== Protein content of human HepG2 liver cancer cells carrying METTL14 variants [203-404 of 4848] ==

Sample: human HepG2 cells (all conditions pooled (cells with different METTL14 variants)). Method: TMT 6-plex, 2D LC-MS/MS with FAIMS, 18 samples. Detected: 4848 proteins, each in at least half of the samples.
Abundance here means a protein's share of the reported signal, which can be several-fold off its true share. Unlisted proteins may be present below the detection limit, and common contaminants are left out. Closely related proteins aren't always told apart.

{"Gene": "RPS11", "Accession": "P62280", "Name": "Small ribosomal subunit protein uS17", "Abundance (%)": 0.085}
{"Gene": "GLO1", "Accession": "Q04760", "Name": "Lactoylglutathione lyase", "Abundance (%)": 0.085}
{"Gene": "KIF5B", "Accession": "P33176", "Name": "Kinesin-1 heavy chain", "Abundance (%)": 0.084}
{"Gene": "IPO5", "Accession": "O00410", "Name": "Importin-5", "Abundance (%)": 0.083}
{"Gene": "GART", "Accession": "P22102", "Name": "Trifunctional purine biosynthetic protein adenosine-3", "Abundance (%)": 0.083}
{"Gene": "DDB1", "Accession": "Q16531", "Name": "DNA damage-binding protein 1", "Abundance (%)": 0.083}
{"Gene": "ETFB", "Accession": "P38117", "Name": "Electron transfer flavoprotein subunit beta", "Abundance (%)": 0.082}
{"Gene": "ECHS1", "Accession": "P30084", "Name": "Enoyl-CoA hydratase, mitochondrial", "Abundance (%)": 0.082}
{"Gene": "TRIM28", "Accession": "Q13263", "Name": "Transcription intermediary factor 1-beta", "Abundance (%)": 0.082}
{"Gene": "ACOT1", "Accession": "Q86TX2", "Name": "Acyl-coenzyme A thioesterase 1", "Abundance (%)": 0.082}
{"Gene": "RPS4X", "Accession": "P62701", "Name": "Small ribosomal subunit protein eS4, X isoform", "Abundance (%)": 0.081}
{"Gene": "COPB2", "Accession": "P35606", "Name": "Coatomer subunit beta'", "Abundance (%)": 0.081}
{"Gene": "PYGL", "Accession": "P06737", "Name": "Glycogen phosphorylase, liver form", "Abundance (%)": 0.081}
{"Gene": "PDXDC1", "Accession": "Q6P996", "Name": "Pyridoxal-dependent decarboxylase domain-containing protein 1", "Abundance (%)": 0.081}
{"Gene": "RPL10A", "Accession": "P62906", "Name": "Large ribosomal subunit protein uL1", "Abundance (%)": 0.08}
{"Gene": "UGP2", "Accession": "Q16851", "Name": "UTP--glucose-1-phosphate uridylyltransferase", "Abundance (%)": 0.08}
{"Gene": "DARS1", "Accession": "P14868", "Name": "Aspartate--tRNA ligase, cytoplasmic", "Abundance (%)": 0.08}
{"Gene": "MTHFD1", "Accession": "P11586", "Name": "C-1-tetrahydrofolate synthase, cytoplasmic", "Abundance (%)": 0.08}
{"Gene": "YWHAQ", "Accession": "P27348", "Name": "14-3-3 protein theta", "Abundance (%)": 0.079}
{"Gene": "HNRNPM", "Accession": "P52272", "Name": "Heterogeneous nuclear ribonucleoprotein M", "Abundance (%)": 0.079}
{"Gene": "RRBP1", "Accession": "Q9P2E9", "Name": "Ribosome-binding protein 1", "Abundance (%)": 0.078}
{"Gene": "SHMT2", "Accession": "P34897", "Name": "Serine hydroxymethyltransferase, mitochondrial", "Abundance (%)": 0.078}
{"Gene": "ACAA2", "Accession": "P42765", "Name": "3-ketoacyl-CoA thiolase, mitochondrial", "Abundance (%)": 0.077}
{"Gene": "RPS2", "Accession": "P15880", "Name": "Small ribosomal subunit protein uS5", "Abundance (%)": 0.077}
{"Gene": "IDH2", "Accession": "P48735", "Name": "Isocitrate dehydrogenase [NADP], mitochondrial", "Abundance (%)": 0.077}
{"Gene": "SEC31A", "Accession": "O94979", "Name": "Protein transport protein Sec31A", "Abundance (%)": 0.076}
{"Gene": "SKP1", "Accession": "P63208", "Name": "S-phase kinase-associated protein 1", "Abundance (%)": 0.076}
{"Gene": "MAPK1", "Accession": "P28482", "Name": "Mitogen-activated protein kinase 1", "Abundance (%)": 0.075}
{"Gene": "ABAT", "Accession": "P80404", "Name": "4-aminobutyrate aminotransferase, mitochondrial", "Abundance (%)": 0.075}
{"Gene": "SYNCRIP", "Accession": "O60506", "Name": "Heterogeneous nuclear ribonucleoprotein Q", "Abundance (%)": 0.075}
{"Gene": "HMGCS1", "Accession": "Q01581", "Name": "Hydroxymethylglutaryl-CoA synthase, cytoplasmic", "Abundance (%)": 0.075}
{"Gene": "PSMA4", "Accession": "P25789", "Name": "Proteasome subunit alpha type-4", "Abundance (%)": 0.074}
{"Gene": "RPS7", "Accession": "P62081", "Name": "Small ribosomal subunit protein eS7", "Abundance (%)": 0.074}
{"Gene": "RPS12", "Accession": "P25398", "Name": "Small ribosomal subunit protein eS12", "Abundance (%)": 0.074}
{"Gene": "NUDC", "Accession": "Q9Y266", "Name": "Nuclear migration protein nudC", "Abundance (%)": 0.074}
{"Gene": "ST13/ST13P5/ST13P4", "Accession": "P50502", "Name": "Hsc70-interacting protein", "Abundance (%)": 0.073}
{"Gene": "PCBP1", "Accession": "Q15365", "Name": "Poly(rC)-binding protein 1", "Abundance (%)": 0.073}
{"Gene": "PSMC4", "Accession": "P43686", "Name": "26S proteasome regulatory subunit 6B", "Abundance (%)": 0.073}
{"Gene": "PSMA5", "Accession": "P28066", "Name": "Proteasome subunit alpha type-5", "Abundance (%)": 0.073}
{"Gene": "NHERF1", "Accession": "O14745", "Name": "Na(+)/H(+) exchange regulatory cofactor NHE-RF1", "Abundance (%)": 0.072}
{"Gene": "TFRC", "Accession": "P02786", "Name": "Transferrin receptor protein 1", "Abundance (%)": 0.072}
{"Gene": "EIF3C/EIF3CL", "Accession": "Q99613", "Name": "Eukaryotic translation initiation factor 3 subunit C", "Abundance (%)": 0.072}
{"Gene": "IGF2R", "Accession": "P11717", "Name": "Cation-independent mannose-6-phosphate receptor", "Abundance (%)": 0.072}
{"Gene": "PRMT1", "Accession": "Q99873", "Name": "Protein arginine N-methyltransferase 1", "Abundance (%)": 0.072}
{"Gene": "XPO1", "Accession": "O14980", "Name": "Exportin-1", "Abundance (%)": 0.071}
{"Gene": "SPR", "Accession": "P35270", "Name": "Sepiapterin reductase", "Abundance (%)": 0.071}
{"Gene": "PSMD3", "Accession": "O43242", "Name": "26S proteasome non-ATPase regulatory subunit 3", "Abundance (%)": 0.071}
{"Gene": "RPL6", "Accession": "Q02878", "Name": "Large ribosomal subunit protein eL6", "Abundance (%)": 0.07}
{"Gene": "USP7", "Accession": "Q93009", "Name": "Ubiquitin carboxyl-terminal hydrolase 7", "Abundance (%)": 0.07}
{"Gene": "C1QBP", "Accession": "Q07021", "Name": "Complement component 1 Q subcomponent-binding protein, mitochondrial", "Abundance (%)": 0.07}
{"Gene": "MCM3", "Accession": "P25205", "Name": "DNA replication licensing factor MCM3", "Abundance (%)": 0.07}
{"Gene": "SUB1", "Accession": "P53999", "Name": "Activated RNA polymerase II transcriptional coactivator p15", "Abundance (%)": 0.07}
{"Gene": "COPB1", "Accession": "P53618", "Name": "Coatomer subunit beta", "Abundance (%)": 0.069}
{"Gene": "AP2B1", "Accession": "P63010", "Name": "AP-2 complex subunit beta", "Abundance (%)": 0.069}
{"Gene": "SLC25A5", "Accession": "P05141", "Name": "ADP/ATP translocase 2", "Abundance (%)": 0.069}
{"Gene": "RPS25", "Accession": "P62851", "Name": "Small ribosomal subunit protein eS25", "Abundance (%)": 0.069}
{"Gene": "ACAT1", "Accession": "P24752", "Name": "Acetyl-CoA acetyltransferase, mitochondrial", "Abundance (%)": 0.068}
{"Gene": "GSPT1", "Accession": "P15170", "Name": "Eukaryotic peptide chain release factor GTP-binding subunit ERF3A", "Abundance (%)": 0.068}
{"Gene": "AKR1A1", "Accession": "P14550", "Name": "Aldo-keto reductase family 1 member A1", "Abundance (%)": 0.067}
{"Gene": "A2M", "Accession": "P01023", "Name": "Alpha-2-macroglobulin", "Abundance (%)": 0.067}
{"Gene": "DDX39B", "Accession": "Q13838", "Name": "Spliceosome RNA helicase DDX39B", "Abundance (%)": 0.067}
{"Gene": "IARS1", "Accession": "P41252", "Name": "Isoleucine--tRNA ligase, cytoplasmic", "Abundance (%)": 0.067}
{"Gene": "RPL13A", "Accession": "P40429", "Name": "Large ribosomal subunit protein uL13", "Abundance (%)": 0.067}
{"Gene": "STMN1", "Accession": "P16949", "Name": "Stathmin", "Abundance (%)": 0.066}
{"Gene": "RPS27A/UBA52/UBB/…", "Accession": "P62979", "Name": "Ubiquitin-ribosomal protein eS31 fusion protein", "Abundance (%)": 0.066}
{"Gene": "PRPF8", "Accession": "Q6P2Q9", "Name": "Pre-mRNA-processing-splicing factor 8", "Abundance (%)": 0.066}
{"Gene": "PSMA1", "Accession": "P25786", "Name": "Proteasome subunit alpha type-1", "Abundance (%)": 0.066}
{"Gene": "NANS", "Accession": "Q9NR45", "Name": "N-acetylneuraminate-9-phosphate synthase", "Abundance (%)": 0.065}
{"Gene": "PC", "Accession": "P11498", "Name": "Pyruvate carboxylase, mitochondrial", "Abundance (%)": 0.065}
{"Gene": "PPP2R1A", "Accession": "P30153", "Name": "Serine/threonine-protein phosphatase 2A 65 kDa regulatory subunit A alpha isoform", "Abundance (%)": 0.065}
{"Gene": "EIF5A/EIF5AL1", "Accession": "P63241", "Name": "Eukaryotic translation initiation factor 5A-1", "Abundance (%)": 0.064}
{"Gene": "VCL", "Accession": "P18206", "Name": "Vinculin", "Abundance (%)": 0.064}
{"Gene": "SF3B3", "Accession": "Q15393", "Name": "Splicing factor 3B subunit 3", "Abundance (%)": 0.064}
{"Gene": "AKR1B1", "Accession": "P15121", "Name": "Aldo-keto reductase family 1 member B1", "Abundance (%)": 0.063}
{"Gene": "TARS1", "Accession": "P26639", "Name": "Threonine--tRNA ligase 1, cytoplasmic", "Abundance (%)": 0.063}
{"Gene": "NAP1L4", "Accession": "Q99733", "Name": "Nucleosome assembly protein 1-like 4", "Abundance (%)": 0.063}
{"Gene": "PSMD13", "Accession": "Q9UNM6", "Name": "26S proteasome non-ATPase regulatory subunit 13", "Abundance (%)": 0.063}
{"Gene": "TRAP1", "Accession": "Q12931", "Name": "Heat shock protein 75 kDa, mitochondrial", "Abundance (%)": 0.063}
{"Gene": "RAB6A", "Accession": "P20340", "Name": "Ras-related protein Rab-6A", "Abundance (%)": 0.062}
{"Gene": "PRKDC", "Accession": "P78527", "Name": "DNA-dependent protein kinase catalytic subunit", "Abundance (%)": 0.062}
{"Gene": "EML4", "Accession": "Q9HC35", "Name": "Echinoderm microtubule-associated protein-like 4", "Abundance (%)": 0.062}
{"Gene": "CDC37", "Accession": "Q16543", "Name": "Hsp90 co-chaperone Cdc37", "Abundance (%)": 0.061}
{"Gene": "COPG1", "Accession": "Q9Y678", "Name": "Coatomer subunit gamma-1", "Abundance (%)": 0.061}
{"Gene": "RANBP1", "Accession": "P43487", "Name": "Ran-specific GTPase-activating protein", "Abundance (%)": 0.061}
{"Gene": "RPL5", "Accession": "P46777", "Name": "Large ribosomal subunit protein uL18", "Abundance (%)": 0.061}
{"Gene": "OTUB1", "Accession": "Q96FW1", "Name": "Ubiquitin thioesterase OTUB1", "Abundance (%)": 0.061}
{"Gene": "PSMD11", "Accession": "O00231", "Name": "26S proteasome non-ATPase regulatory subunit 11", "Abundance (%)": 0.06}
{"Gene": "VARS1", "Accession": "P26640", "Name": "Valine--tRNA ligase", "Abundance (%)": 0.06}
{"Gene": "ACAT2", "Accession": "Q9BWD1", "Name": "Acetyl-CoA acetyltransferase, cytosolic", "Abundance (%)": 0.059}
{"Gene": "DPYSL2", "Accession": "Q16555", "Name": "Dihydropyrimidinase-related protein 2", "Abundance (%)": 0.059}
{"Gene": "PAH", "Accession": "P00439", "Name": "Phenylalanine-4-hydroxylase", "Abundance (%)": 0.059}
{"Gene": "HNRNPF", "Accession": "P52597", "Name": "Heterogeneous nuclear ribonucleoprotein F", "Abundance (%)": 0.059}
{"Gene": "GSTO1", "Accession": "P78417", "Name": "Glutathione S-transferase omega-1", "Abundance (%)": 0.059}
{"Gene": "APRT", "Accession": "P07741", "Name": "Adenine phosphoribosyltransferase", "Abundance (%)": 0.059}
{"Gene": "EIF3B", "Accession": "P55884", "Name": "Eukaryotic translation initiation factor 3 subunit B", "Abundance (%)": 0.058}
{"Gene": "RAB11B/RAB11A", "Accession": "Q15907", "Name": "Ras-related protein Rab-11B", "Abundance (%)": 0.058}
{"Gene": "IQGAP2", "Accession": "Q13576", "Name": "Ras GTPase-activating-like protein IQGAP2", "Abundance (%)": 0.058}
{"Gene": "RAB7A", "Accession": "P51149", "Name": "Ras-related protein Rab-7a", "Abundance (%)": 0.058}
{"Gene": "BSG", "Accession": "P35613", "Name": "Basigin", "Abundance (%)": 0.058}
{"Gene": "SAE1", "Accession": "Q9UBE0", "Name": "SUMO-activating enzyme subunit 1", "Abundance (%)": 0.058}
{"Gene": "RPL3", "Accession": "P39023", "Name": "Large ribosomal subunit protein uL3", "Abundance (%)": 0.058}
{"Gene": "RPS16", "Accession": "P62249", "Name": "Small ribosomal subunit protein uS9", "Abundance (%)": 0.057}
{"Gene": "SERPINH1", "Accession": "P50454", "Name": "Serpin H1", "Abundance (%)": 0.057}
{"Gene": "TMED10", "Accession": "P49755", "Name": "Transmembrane emp24 domain-containing protein 10", "Abundance (%)": 0.057}
{"Gene": "CNDP2", "Accession": "Q96KP4", "Name": "Cytosolic non-specific dipeptidase", "Abundance (%)": 0.057}
{"Gene": "SRSF1", "Accession": "Q07955", "Name": "Serine/arginine-rich splicing factor 1", "Abundance (%)": 0.056}
{"Gene": "CAND1", "Accession": "Q86VP6", "Name": "Cullin-associated NEDD8-dissociated protein 1", "Abundance (%)": 0.056}
{"Gene": "RPS6", "Accession": "P62753", "Name": "Small ribosomal subunit protein eS6", "Abundance (%)": 0.056}
{"Gene": "PSMC1", "Accession": "P62191", "Name": "26S proteasome regulatory subunit 4", "Abundance (%)": 0.056}
{"Gene": "LASP1", "Accession": "Q14847", "Name": "LIM and SH3 domain protein 1", "Abundance (%)": 0.055}
{"Gene": "PTBP1", "Accession": "P26599", "Name": "Polypyrimidine tract-binding protein 1", "Abundance (%)": 0.055}
{"Gene": "TAGLN", "Accession": "Q01995", "Name": "Transgelin", "Abundance (%)": 0.055}
{"Gene": "TJP2", "Accession": "Q9UDY2", "Name": "Tight junction protein 2", "Abundance (%)": 0.055}
{"Gene": "EPRS1", "Accession": "P07814", "Name": "Bifunctional glutamate/proline--tRNA ligase", "Abundance (%)": 0.055}
{"Gene": "SORD", "Accession": "Q00796", "Name": "Sorbitol dehydrogenase", "Abundance (%)": 0.055}
{"Gene": "HDGF", "Accession": "P51858", "Name": "Hepatoma-derived growth factor", "Abundance (%)": 0.054}
{"Gene": "HNMT", "Accession": "P50135", "Name": "Histamine N-methyltransferase", "Abundance (%)": 0.054}
{"Gene": "GSS", "Accession": "P48637", "Name": "Glutathione synthetase", "Abundance (%)": 0.054}
{"Gene": "SF3B1", "Accession": "O75533", "Name": "Splicing factor 3B subunit 1", "Abundance (%)": 0.054}
{"Gene": "ERP29", "Accession": "P30040", "Name": "Endoplasmic reticulum resident protein 29", "Abundance (%)": 0.054}
{"Gene": "CFL2", "Accession": "Q9Y281", "Name": "Cofilin-2", "Abundance (%)": 0.054}
{"Gene": "ARCN1", "Accession": "P48444", "Name": "Coatomer subunit delta", "Abundance (%)": 0.053}
{"Gene": "MAPRE1", "Accession": "Q15691", "Name": "Microtubule-associated protein RP/EB family member 1", "Abundance (%)": 0.053}
{"Gene": "ETFA", "Accession": "P13804", "Name": "Electron transfer flavoprotein subunit alpha, mitochondrial", "Abundance (%)": 0.053}
{"Gene": "EFTUD2", "Accession": "Q15029", "Name": "116 kDa U5 small nuclear ribonucleoprotein component", "Abundance (%)": 0.053}
{"Gene": "NARS1", "Accession": "O43776", "Name": "Asparagine--tRNA ligase, cytoplasmic", "Abundance (%)": 0.052}
{"Gene": "NUTF2", "Accession": "P61970", "Name": "Nuclear transport factor 2", "Abundance (%)": 0.052}
{"Gene": "PSMD1", "Accession": "Q99460", "Name": "26S proteasome non-ATPase regulatory subunit 1", "Abundance (%)": 0.052}
{"Gene": "APOB", "Accession": "P04114", "Name": "Apolipoprotein B-100", "Abundance (%)": 0.051}
{"Gene": "APMAP", "Accession": "Q9HDC9", "Name": "Adipocyte plasma membrane-associated protein", "Abundance (%)": 0.051}
{"Gene": "ANP32A", "Accession": "P39687", "Name": "Acidic leucine-rich nuclear phosphoprotein 32 family member A", "Abundance (%)": 0.051}
{"Gene": "DCXR", "Accession": "Q7Z4W1", "Name": "L-xylulose reductase", "Abundance (%)": 0.051}
{"Gene": "CRYZ", "Accession": "Q08257", "Name": "Quinone oxidoreductase", "Abundance (%)": 0.051}
{"Gene": "PSMA7", "Accession": "O14818", "Name": "Proteasome subunit alpha type-7", "Abundance (%)": 0.051}
{"Gene": "PDHB", "Accession": "P11177", "Name": "Pyruvate dehydrogenase E1 component subunit beta, mitochondrial", "Abundance (%)": 0.051}
{"Gene": "IMPDH2", "Accession": "P12268", "Name": "Inosine-5'-monophosphate dehydrogenase 2", "Abundance (%)": 0.051}
{"Gene": "RPL9", "Accession": "P32969", "Name": "Large ribosomal subunit protein uL6", "Abundance (%)": 0.05}
{"Gene": "FBXO2", "Accession": "Q9UK22", "Name": "F-box only protein 2", "Abundance (%)": 0.05}
{"Gene": "PSMC2", "Accession": "P35998", "Name": "26S proteasome regulatory subunit 7", "Abundance (%)": 0.05}
{"Gene": "GMDS", "Accession": "O60547", "Name": "GDP-mannose 4,6 dehydratase", "Abundance (%)": 0.05}
{"Gene": "GLUL", "Accession": "P15104", "Name": "Glutamine synthetase", "Abundance (%)": 0.05}
{"Gene": "ANPEP", "Accession": "P15144", "Name": "Aminopeptidase N", "Abundance (%)": 0.049}
{"Gene": "GSR", "Accession": "P00390", "Name": "Glutathione reductase, mitochondrial", "Abundance (%)": 0.049}
{"Gene": "KARS1", "Accession": "Q15046", "Name": "Lysine--tRNA ligase", "Abundance (%)": 0.049}
{"Gene": "PSMD2", "Accession": "Q13200", "Name": "26S proteasome non-ATPase regulatory subunit 2", "Abundance (%)": 0.049}
{"Gene": "ARHGAP18", "Accession": "Q8N392", "Name": "Rho GTPase-activating protein 18", "Abundance (%)": 0.049}
{"Gene": "GOT1", "Accession": "P17174", "Name": "Aspartate aminotransferase, cytoplasmic", "Abundance (%)": 0.049}
{"Gene": "USO1", "Accession": "O60763", "Name": "General vesicular transport factor p115", "Abundance (%)": 0.049}
{"Gene": "PFKL", "Accession": "P17858", "Name": "ATP-dependent 6-phosphofructokinase, liver type", "Abundance (%)": 0.048}
{"Gene": "CPNE1", "Accession": "Q99829", "Name": "Copine-1", "Abundance (%)": 0.048}
{"Gene": "CLTA", "Accession": "P09496", "Name": "Clathrin light chain A", "Abundance (%)": 0.048}
{"Gene": "YWHAG", "Accession": "P61981", "Name": "14-3-3 protein gamma", "Abundance (%)": 0.048}
{"Gene": "RPL13", "Accession": "P26373", "Name": "Large ribosomal subunit protein eL13", "Abundance (%)": 0.048}
{"Gene": "PDCD6IP", "Accession": "Q8WUM4", "Name": "Programmed cell death 6-interacting protein", "Abundance (%)": 0.047}
{"Gene": "ELP1", "Accession": "O95163", "Name": "Elongator complex protein 1", "Abundance (%)": 0.047}
{"Gene": "BZW1", "Accession": "Q7L1Q6", "Name": "eIF5-mimic protein 2", "Abundance (%)": 0.047}
{"Gene": "EIF4G1", "Accession": "Q04637", "Name": "Eukaryotic translation initiation factor 4 gamma 1", "Abundance (%)": 0.047}
{"Gene": "RPL7", "Accession": "P18124", "Name": "Large ribosomal subunit protein uL30", "Abundance (%)": 0.047}
{"Gene": "VAT1", "Accession": "Q99536", "Name": "Synaptic vesicle membrane protein VAT-1 homolog", "Abundance (%)": 0.047}
{"Gene": "PSMB3", "Accession": "P49720", "Name": "Proteasome subunit beta type-3", "Abundance (%)": 0.047}
{"Gene": "DLD", "Accession": "P09622", "Name": "Dihydrolipoyl dehydrogenase, mitochondrial", "Abundance (%)": 0.047}
{"Gene": "GLG1", "Accession": "Q92896", "Name": "Golgi apparatus protein 1", "Abundance (%)": 0.047}
{"Gene": "ALDH6A1", "Accession": "Q02252", "Name": "Methylmalonate-semialdehyde/malonate-semialdehyde dehydrogenase [acylating], mitochondrial", "Abundance (%)": 0.046}
{"Gene": "LGALS1", "Accession": "P09382", "Name": "Galectin-1", "Abundance (%)": 0.046}
{"Gene": "GSTA1/GSTA2", "Accession": "P08263", "Name": "Glutathione S-transferase A1", "Abundance (%)": 0.046}
{"Gene": "PLEC", "Accession": "Q15149", "Name": "Plectin", "Abundance (%)": 0.046}
{"Gene": "SERBP1", "Accession": "Q8NC51", "Name": "SERPINE1 mRNA-binding protein 1", "Abundance (%)": 0.046}
{"Gene": "RPL24", "Accession": "P83731", "Name": "Large ribosomal subunit protein eL24", "Abundance (%)": 0.046}
{"Gene": "CTSB", "Accession": "P07858", "Name": "Cathepsin B", "Abundance (%)": 0.046}
{"Gene": "AGMAT", "Accession": "Q9BSE5", "Name": "Guanidino acid hydrolase, mitochondrial", "Abundance (%)": 0.046}
{"Gene": "FDPS", "Accession": "P14324", "Name": "Farnesyl pyrophosphate synthase", "Abundance (%)": 0.046}
{"Gene": "LONP1", "Accession": "P36776", "Name": "Lon protease homolog, mitochondrial", "Abundance (%)": 0.046}
{"Gene": "RPLP2", "Accession": "P05387", "Name": "Large ribosomal subunit protein P2", "Abundance (%)": 0.046}
{"Gene": "CNP", "Accession": "P09543", "Name": "2',3'-cyclic-nucleotide 3'-phosphodiesterase", "Abundance (%)": 0.046}
{"Gene": "RPSA/RPSA2", "Accession": "P08865", "Name": "Small ribosomal subunit protein uS2", "Abundance (%)": 0.045}
{"Gene": "YWHAB", "Accession": "P31946", "Name": "14-3-3 protein beta/alpha", "Abundance (%)": 0.045}
{"Gene": "HGD", "Accession": "Q93099", "Name": "Homogentisate 1,2-dioxygenase", "Abundance (%)": 0.045}
{"Gene": "NACA", "Accession": "E9PAV3", "Name": "Nascent polypeptide-associated complex subunit alpha, muscle-specific form", "Abundance (%)": 0.045}
{"Gene": "FH", "Accession": "P07954", "Name": "Fumarate hydratase, mitochondrial", "Abundance (%)": 0.045}
{"Gene": "NSF", "Accession": "P46459", "Name": "Vesicle-fusing ATPase", "Abundance (%)": 0.045}
{"Gene": "IQGAP1", "Accession": "P46940", "Name": "Ras GTPase-activating-like protein IQGAP1", "Abundance (%)": 0.045}
{"Gene": "FGG", "Accession": "P02679", "Name": "Fibrinogen gamma chain", "Abundance (%)": 0.045}
{"Gene": "PA2G4", "Accession": "Q9UQ80", "Name": "Proliferation-associated protein 2G4", "Abundance (%)": 0.045}
{"Gene": "ATP5PD", "Accession": "O75947", "Name": "ATP synthase peripheral stalk subunit d, mitochondrial", "Abundance (%)": 0.045}
{"Gene": "RPLP0/RPLP0P6", "Accession": "P05388", "Name": "Large ribosomal subunit protein uL10", "Abundance (%)": 0.044}
{"Gene": "UBE2N/UBE2NL", "Accession": "P61088", "Name": "Ubiquitin-conjugating enzyme E2 N", "Abundance (%)": 0.044}
{"Gene": "TPM3", "Accession": "P06753", "Name": "Tropomyosin alpha-3 chain", "Abundance (%)": 0.044}
{"Gene": "AK3", "Accession": "Q9UIJ7", "Name": "GTP:AMP phosphotransferase AK3, mitochondrial", "Abundance (%)": 0.044}
{"Gene": "PPP1CA", "Accession": "P62136", "Name": "Serine/threonine-protein phosphatase PP1-alpha catalytic subunit", "Abundance (%)": 0.044}
{"Gene": "HAT1", "Accession": "O14929", "Name": "Histone acetyltransferase type B catalytic subunit", "Abundance (%)": 0.044}
{"Gene": "P4HA1", "Accession": "P13674", "Name": "Prolyl 4-hydroxylase subunit alpha-1", "Abundance (%)": 0.044}
{"Gene": "PSMC3", "Accession": "P17980", "Name": "26S proteasome regulatory subunit 6A", "Abundance (%)": 0.044}
{"Gene": "RHOA", "Accession": "P61586", "Name": "Transforming protein RhoA", "Abundance (%)": 0.043}
{"Gene": "APEH", "Accession": "P13798", "Name": "Acylamino-acid-releasing enzyme", "Abundance (%)": 0.043}
{"Gene": "HINT1", "Accession": "P49773", "Name": "Adenosine 5'-monophosphoramidase HINT1", "Abundance (%)": 0.043}
{"Gene": "SUCLG2", "Accession": "Q96I99", "Name": "Succinate--CoA ligase [GDP-forming] subunit beta, mitochondrial", "Abundance (%)": 0.043}
{"Gene": "QPRT", "Accession": "Q15274", "Name": "Nicotinate-nucleotide pyrophosphorylase [carboxylating]", "Abundance (%)": 0.043}
{"Gene": "DDX17", "Accession": "Q92841", "Name": "Probable ATP-dependent RNA helicase DDX17", "Abundance (%)": 0.043}
{"Gene": "LMAN1", "Accession": "P49257", "Name": "Protein ERGIC-53", "Abundance (%)": 0.043}
{"Gene": "PSMC5", "Accession": "P62195", "Name": "26S proteasome regulatory subunit 8", "Abundance (%)": 0.043}
{"Gene": "ATP5F1C", "Accession": "P36542", "Name": "ATP synthase F(1) complex subunit gamma, mitochondrial", "Abundance (%)": 0.043}
{"Gene": "TSN", "Accession": "Q15631", "Name": "Translin", "Abundance (%)": 0.042}